# Neurospora crassa mrp-3, Dihydrolipoyllysine-residue acetyltransferase component of pyruvate dehydrogenase complex, mitochondrial

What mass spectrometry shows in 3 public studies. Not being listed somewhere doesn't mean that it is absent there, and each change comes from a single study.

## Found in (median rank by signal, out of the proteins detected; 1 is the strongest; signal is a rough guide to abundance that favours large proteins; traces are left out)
- mycelium; rank 140 of 3600 (1 study)
- conidia; rank 170 of 3600 (1 study)
- cultured cells; rank 200 of 3200 (2 studies, 170 to 240)